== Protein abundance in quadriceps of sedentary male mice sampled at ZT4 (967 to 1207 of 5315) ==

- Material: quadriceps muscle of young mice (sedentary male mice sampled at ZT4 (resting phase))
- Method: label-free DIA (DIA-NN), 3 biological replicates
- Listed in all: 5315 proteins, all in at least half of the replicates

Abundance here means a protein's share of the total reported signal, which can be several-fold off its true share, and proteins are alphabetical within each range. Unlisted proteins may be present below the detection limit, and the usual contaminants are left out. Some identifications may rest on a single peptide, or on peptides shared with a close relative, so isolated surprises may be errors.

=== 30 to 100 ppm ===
Abcf2 (ATP-binding cassette sub-family F member 2) [Q99LE6]; Ablim2 (Actin-binding LIM protein 2) [E9Q4K0]; Acad9 (Complex I assembly factor ACAD9, mitochondrial) [Q8JZN5]; Acot9 (Acyl-coenzyme A thioesterase 9, mitochondrial) [Q9R0X4]; Acsl3 (Fatty acid CoA ligase Acsl3) [Q9CZW4]; Actg2 (Actin, gamma 2, smooth muscle, enteric) [A0A0U1RQ96]; Actr1b (Beta-centractin) [Q8R5C5]; Acyp1 (Acylphosphatase-1) [P56376]; Adipoq (Adiponectin) [Q60994]; Adk (Adenosine kinase) [P55264]; Ago2 (Protein argonaute-2) [Q8CJG0]; Agpat1 (1-acyl-sn-glycerol-3-phosphate acyltransferase alpha) [O35083]; Aldh7a1 (Alpha-aminoadipic semialdehyde dehydrogenase) [Q9DBF1]; Apeh (Acylamino-acid-releasing enzyme) [Q8R146]; Apex1 (DNA repair nuclease/redox regulator APEX1) [P28352]; Apip (Methylthioribulose-1-phosphate dehydratase) [Q9WVQ5]; Apool (MICOS complex subunit Mic27) [Q78IK4].
Arpc3 (Actin-related protein 2/3 complex subunit 3) [Q9JM76]; Asrgl1 (Isoaspartyl peptidase/L-asparaginase) [Q8C0M9]; Atic (Bifunctional purine biosynthesis protein ATIC) [Q9CWJ9]; Atp1a1 (Sodium/potassium-transporting ATPase subunit alpha-1) [Q8VDN2]; B2m (Beta-2-microglobulin) [P01887]; Bax (Apoptosis regulator BAX) [Q07813]; Bles03 (UPF0696 protein C11orf68 homolog) [Q8VD62]; Bola1 (BolA-like protein 1) [Q9D8S9]; Bola2 (BolA-like protein 2) [Q8BGS2]; Bpgm (Bisphosphoglycerate mutase) [P15327]; Bzw2 (eIF5-mimic protein 1) [Q2L4X1]; C3 (Complement C3) [P01027]; Camk2d (calcium/calmodulin-dependent protein kinase) [A0A0G2JGS4]; Cars1 (Cysteine--tRNA ligase, cytoplasmic) [Q9ER72]; Cavin2 (Caveolae-associated protein 2) [Q63918]; Cbr3 (Carbonyl reductase [NADPH] 3) [Q8K354]; Cct2 (T-complex protein 1 subunit beta) [P80314].
Cct5 (T-complex protein 1 subunit epsilon) [P80316]; Cct6a (T-complex protein 1 subunit zeta) [P80317]; Cct7 (T-complex protein 1 subunit eta) [P80313]; Ces1c (Carboxylesterase 1C) [P23953]; Cfl1 (Cofilin-1) [P18760]; Chchd2 (Coiled-coil-helix-coiled-coil-helix domain-containing protein 2) [Q9D1L0]; Clybl (Citramalyl-CoA lyase, mitochondrial) [Q8R4N0]; Cmpk1 (UMP-CMP kinase) [Q9DBP5]; Cnih4 (Protein cornichon homolog 4) [Q9CX13]; Col4a1 (Collagen alpha-1(IV) chain) [P02463]; Cops6 (COP9 signalosome complex subunit 6) [O88545]; Coq3 (Ubiquinone biosynthesis O-methyltransferase, mitochondrial) [Q8BMS4]; Coq5 (2-methoxy-6-polyprenyl-1,4-benzoquinol methylase, mitochondrial) [Q9CXI0]; Crot (Peroxisomal carnitine O-octanoyltransferase) [Q9DC50]; Czib (CXXC motif containing zinc binding protein) [Q8BHG2]; Dctn1 (Dynactin subunit 1) [O08788]; Dctn3 (Dynactin subunit 3) [Q9Z0Y1].
Dcun1d2 (DCN1-like protein 2) [Q8BZJ7]; Ddb1 (DNA damage-binding protein 1) [Q3U1J4]; Ddost (Dolichyl-diphosphooligosaccharide--protein glycosyltransferase 48 kDa subunit) [O54734]; Ddx5 (Probable ATP-dependent RNA helicase DDX5) [Q61656]; Derl1 (Derlin-1) [Q99J56]; Dpysl2 (Dihydropyrimidinase-related protein 2) [O08553]; Dst (Dystonin) [S4R1P5]; Dysf (Dysferlin) [A0A0N4SUN3]; Eci2 (Enoyl-CoA delta isomerase 2) [Q9WUR2]; Ehd1 (EH domain-containing protein 1) [Q9WVK4]; Eif2s1 (Eukaryotic translation initiation factor 2 subunit 1) [Q6ZWX6]; Eif2s3y (Eukaryotic translation initiation factor 2 subunit 3, Y-linked) [Q9Z0N2]; Eif3c (Eukaryotic translation initiation factor 3 subunit C) [Q8R1B4]; Eif3j1/Eif3j2 (Eukaryotic translation initiation factor 3 subunit J-A) [Q3UGC7]; Eif4e (Eukaryotic translation initiation factor 4E) [P63073]; Eif4e3 (Eukaryotic translation initiation factor 4E type 3) [Q9DBB5]; Eif4g1 (Eukaryotic translation initiation factor 4, gamma 1) [E9PVC5].
Emc1 (ER membrane protein complex subunit 1) [Q8C7X2]; Eml1 (Echinoderm microtubule associated protein like 1) [D3Z4J9]; Endog (Endonuclease G, mitochondrial) [O08600]; Ensa (Alpha-endosulfine) [P60840]; Erlin2 (Erlin-2) [Q8BFZ9]; Erp44 (Endoplasmic reticulum resident protein 44) [Q9D1Q6]; Ethe1 (Persulfide dioxygenase ETHE1, mitochondrial) [Q9DCM0]; Faf1 (FAS-associated factor 1) [P54731]; Fn3k (Fructosamine-3-kinase) [Q9ER35]; Gclc (Glutamate--cysteine ligase catalytic subunit) [P97494]; Get3 (ATPase GET3) [O54984]; Gpc1 (Glypican-1) [Q9QZF2]; Gpcpd1 (Glycerophosphocholine phosphodiesterase GPCPD1) [Q8C0L9]; Grwd1 (Glutamate-rich WD repeat-containing protein 1) [Q810D6]; Gsto1 (Glutathione S-transferase omega-1) [O09131]; Gucy2e (Retinal guanylyl cyclase 1) [P52785]; Hagh (Hydroxyacylglutathione hydrolase, mitochondrial) [G5E8T9].
Hikeshi (Protein Hikeshi) [Q9DD02]; Hmgn2 (Non-histone chromosomal protein HMG-17) [P09602]; Hnrnpa1 (Heterogeneous nuclear ribonucleoprotein A1) [P49312]; Hnrnpc (Heterogeneous nuclear ribonucleoproteins C1/C2) [Q9Z204]; Hnrnpd (Heterogeneous nuclear ribonucleoprotein D0) [Q60668]; Hnrnpdl (Heterogeneous nuclear ribonucleoprotein D-like) [Q9Z130]; Hnrnpm (Heterogeneous nuclear ribonucleoprotein M) [Q9D0E1]; Hnrnpu (Heterogeneous nuclear ribonucleoprotein U) [Q8VEK3]; Hsd17b8 ((3R)-3-hydroxyacyl-CoA dehydrogenase) [P50171]; Hspa12b (Heat shock 70 kDa protein 12B) [Q9CZJ2]; Hsph1 (Heat shock protein 105 kDa) [Q61699]; Huwe1 (E3 ubiquitin-protein ligase HUWE1) [Q7TMY8]; Idh1 (Isocitrate dehydrogenase [NADP] cytoplasmic) [O88844]; Inmt (Indolethylamine N-methyltransferase) [P40936]; Itga6 (Integrin alpha-6) [Q61739]; Itpa (Inosine triphosphate pyrophosphatase) [Q9D892]; Kera (Keratocan) [O35367].
Kif5b (Kinesin-1 heavy chain) [Q61768]; Kpna4 (Importin subunit alpha-3) [O35343]; Kpnb1 (Importin subunit beta-1) [P70168]; Lancl1 (Glutathione S-transferase LANCL1) [O89112]; Lap3 (Cytosol aminopeptidase) [Q9CPY7]; Lars1 (Leucine--tRNA ligase, cytoplasmic) [Q8BMJ2]; Lmnb2 (Lamin-B2) [P21619]; Lrba (Lipopolysaccharide-responsive and beige-like anchor protein) [E9Q3Y4]; Lrpap1 (Alpha-2-macroglobulin receptor-associated protein) [P55302]; Lypla2 (Acyl-protein thioesterase 2) [Q9WTL7]; Macroh2a1 (Core histone macro-H2A.1) [Q9QZQ8]; Man2a2 (Alpha-mannosidase 2x) [Q8BRK9]; Map2k4 (Dual specificity mitogen-activated protein kinase kinase 4) [P47809]; Mapk14 (Mitogen-activated protein kinase 14) [P47811]; Mavs (Mitochondrial antiviral-signaling protein) [Q8VCF0]; Mcts1 (Malignant T-cell-amplified sequence 1) [Q9DB27]; Mdp1 (Magnesium-dependent phosphatase 1) [Q9D967].
Metap2 (Methionine aminopeptidase 2) [O08663]; Mgst3 (Glutathione S-transferase 3, mitochondrial) [Q9CPU4]; Mpst (3-mercaptopyruvate sulfurtransferase) [Q99J99]; Mrps34 (Small ribosomal subunit protein mS34) [Q9JIK9]; Mrtfb (Myocardin-related transcription factor B) [P59759]; Mtap (S-methyl-5'-thioadenosine phosphorylase) [Q9CQ65]; Mtatp6 (ATP synthase F(0) complex subunit a) [P00848]; Mtres1 (Mitochondrial transcription rescue factor 1) [Q9CQF4]; Mustn1 (Musculoskeletal embryonic nuclear protein 1) [Q99JI1]; Myh11 (Myosin-11) [E9QPE7]; Myl6b (Myosin light chain 6B) [Q8CI43]; Nars1 (Asparagine--tRNA ligase, cytoplasmic) [Q8BP47]; Ndufaf6 (NADH dehydrogenase (ubiquinone) complex I, assembly factor 6) [A2AIL4]; Nol3 (Nucleolar protein 3) [Q9D1X0]; Nqo1 (NAD(P)H dehydrogenase [quinone] 1) [Q64669]; Nt5c3a (Cytosolic 5'-nucleotidase 3A) [Q9D020]; Nudt2 (Bis(5'-nucleosyl)-tetraphosphatase [asymmetrical]) [P56380].
Nup210 (Nuclear pore membrane glycoprotein 210) [Q9QY81]; Ociad2 (OCIA domain-containing protein 2) [Q9D8W7]; Oplah (5-oxoprolinase) [Q8K010]; Pafah1b1 (Platelet-activating factor acetylhydrolase IB subunit beta) [P63005]; Paics (Bifunctional phosphoribosylaminoimidazole carboxylase/phosphoribosylaminoimidazole succinocarboxamide synthetase) [Q9DCL9]; Pdpr (Pyruvate dehydrogenase phosphatase regulatory subunit, mitochondrial) [Q7TSQ8]; Pgls (6-phosphogluconolactonase) [Q9CQ60]; Phgdh (D-3-phosphoglycerate dehydrogenase) [Q61753]; Phka2 (Phosphorylase b kinase regulatory subunit alpha, liver isoform) [Q8BWJ3]; Pi4ka (Phosphatidylinositol 4-kinase alpha) [E9Q3L2]; Plin4 (Perilipin-4) [A0A571BEC9]; Ppa1 (Inorganic pyrophosphatase) [Q9D819]; Ppp1r12b (Protein phosphatase 1 regulatory subunit) [A6H644]; Ppp1r7 (Protein phosphatase 1 regulatory subunit 7) [Q3UM45]; Ppp2cb (Serine/threonine-protein phosphatase 2A catalytic subunit beta isoform) [P62715]; Prkag1 (5'-AMP-activated protein kinase subunit gamma-1) [O54950]; Prkar1a (cAMP-dependent protein kinase type I-alpha regulatory subunit) [Q9DBC7].
Prmt1 (Protein arginine N-methyltransferase 1) [Q9JIF0]; Prpf8 (Pre-mRNA-processing-splicing factor 8) [Q99PV0]; Prpsap2 (Phosphoribosyl pyrophosphate synthase-associated protein 2) [Q8R574]; Prune1 (Exopolyphosphatase PRUNE1) [Q8BIW1]; Psmb5 (Proteasome subunit beta type-5) [O55234]; Psmc1 (26S proteasome regulatory subunit 4) [P62192]; Psmc2 (26S proteasome regulatory subunit 7) [P46471]; Psmc4 (26S proteasome regulatory subunit 6B) [P54775]; Psmd13 (26S proteasome non-ATPase regulatory subunit 13) [Q9WVJ2]; Psmd4 (26S proteasome non-ATPase regulatory subunit 4) [Q3ULG4]; Psmd6 (26S proteasome non-ATPase regulatory subunit 6) [Q99JI4]; Psmd8 (26S proteasome non-ATPase regulatory subunit 8) [Q9CX56]; Ptges3l (Prostaglandin E synthase 3 like) [A2A4P5]; Ptrh2 (Peptidyl-tRNA hydrolase 2, mitochondrial) [Q8R2Y8]; Pycr2 (Pyrroline-5-carboxylate reductase 2) [Q922Q4]; Pyurf (Protein preY, mitochondrial) [Q9D1C3]; Q61934 (Myosin heavy chain).
Qars1 (Glutaminyl-tRNA synthetase 1) [A0A140LIN2]; Rab18 (Ras-related protein Rab-18) [P35293]; Rbmx (RNA-binding motif protein, X chromosome) [Q9WV02]; Rdh14 (Retinol dehydrogenase 14) [Q9ERI6]; Rmdn1 (Regulator of microtubule dynamics protein 1) [Q9DCV4]; Rnf7 (RING-box protein 2) [Q9WTZ1]; Romo1 (Reactive oxygen species modulator 1) [P60603]; Rpl13a (Large ribosomal subunit protein uL13) [P19253]; Rpl15 (Large ribosomal subunit protein eL15) [Q9CZM2]; Rpl17 (Large ribosomal subunit protein uL22) [Q9CPR4]; Rpl19 (Large ribosomal subunit protein eL19) [P84099]; Rpl23 (Large ribosomal subunit protein uL14) [P62830]; Rpl27a (Large ribosomal subunit protein uL15) [P14115]; Rpl34 (Large ribosomal subunit protein eL34) [Q9D1R9]; Rpl35a (Large ribosomal subunit protein eL33) [O55142]; Rpl3l (Large ribosomal subunit protein uL3-like) [E9PWZ3]; Rpl7a (Large ribosomal subunit protein eL8) [P12970].
Rpl8 (Large ribosomal subunit protein uL2) [P62918]; Rpn2 (Dolichyl-diphosphooligosaccharide--protein glycosyltransferase subunit 2) [Q9DBG6]; Rps11 (Small ribosomal subunit protein uS17) [P62281]; Rps21 (Small ribosomal subunit protein eS21) [Q9CQR2]; Rps26 (Small ribosomal subunit protein eS26) [P62855]; Rps6ka3 (Ribosomal protein S6 kinase alpha-3) [P18654]; Rsu1 (Ras suppressor protein 1) [Q01730]; Rtcb (RNA-splicing ligase RtcB homolog) [Q99LF4]; Saraf (Store-operated calcium entry-associated regulatory factor) [Q8R3Q0]; Sars1 (Serine--tRNA ligase, cytoplasmic) [P26638]; Scn4b (Sodium channel regulatory subunit beta-4) [Q7M729]; Sdr39u1 (Epimerase family protein SDR39U1) [Q5M8N4]; Sec23a (Protein transport protein Sec23A) [Q01405]; Sec61a2 (Protein transport protein Sec61 subunit alpha isoform 2) [Q9JLR1]; Sec61b (Protein transport protein Sec61 subunit beta) [Q9CQS8]; Selenbp1 (Methanethiol oxidase) [P17563]; Septin2 (Septin-2) [P42208].
Serbp1 (SERPINE1 mRNA-binding protein 1) [Q9CY58]; Serpinb9 (Leukocyte elastase inhibitor) [O08797]; Shmt2 (Serine hydroxymethyltransferase, mitochondrial) [Q9CZN7]; Srrm2 (Serine/arginine repetitive matrix protein 2) [Q8BTI8]; Stbd1 (Starch-binding domain-containing protein 1) [Q8C7E7]; Stoml2 (Stomatin-like protein 2, mitochondrial) [Q99JB2]; Strap (Serine-threonine kinase receptor-associated protein) [Q9Z1Z2]; Stt3a (Dolichyl-diphosphooligosaccharide--protein glycosyltransferase subunit STT3A) [P46978]; Suclg2 (Succinate--CoA ligase [GDP-forming] subunit beta, mitochondrial) [Q9Z2I8]; Sugt1 (Protein SGT1 homolog) [Q9CX34]; Sun1 (SUN domain-containing protein 1) [Q9D666]; Syncrip (Heterogeneous nuclear ribonucleoprotein Q) [Q7TMK9]; Tgm2 (Protein-glutamine gamma-glutamyltransferase 2) [P21981]; Timm44 (Mitochondrial import inner membrane translocase subunit TIM44) [O35857]; Timm8a1 (Mitochondrial import inner membrane translocase subunit Tim8 A) [Q9WVA2]; Tkt (Transketolase) [P40142]; Tmco1 (Calcium load-activated calcium channel) [Q921L3].
Tnks1bp1 (182 kDa tankyrase-1-binding protein) [P58871]; Tnpo3 (Transportin-3) [Q6P2B1]; Tspan8 (Tetraspanin-8) [Q8R3G9]; Tubb2a (Tubulin beta-2A chain) [Q7TMM9]; Twf2 (Twinfilin-2) [Q9Z0P5]; Txndc17 (Thioredoxin domain-containing protein 17) [Q9CQM5]; Txnl1 (Thioredoxin-like protein 1) [Q8CDN6]; Uba6 (Ubiquitin-like modifier-activating enzyme 6) [Q8C7R4]; Ube2k (Ubiquitin-conjugating enzyme E2 K) [P61087]; Ufc1 (Ubiquitin-fold modifier-conjugating enzyme 1) [Q9CR09]; Ufl1 (E3 UFM1-protein ligase 1) [Q8CCJ3]; Ufm1 (Ubiquitin-fold modifier 1) [P61961]; Uggt1 (UDP-glucose:glycoprotein glucosyltransferase 1) [Q6P5E4]; Usp14 (Ubiquitin carboxyl-terminal hydrolase 14) [Q9JMA1]; Vars1 (Valine--tRNA ligase) [Q9Z1Q9]; Vbp1 (Prefoldin subunit 3) [P61759]; Vps26a (Vacuolar protein sorting-associated protein 26A) [P40336].
Xirp2 (Xin actin-binding repeat containing 2) [A0A5F8MPR4]; Ybx1 (Y-box-binding protein 1) [P62960]; Ywhab (14-3-3 protein beta/alpha) [Q9CQV8].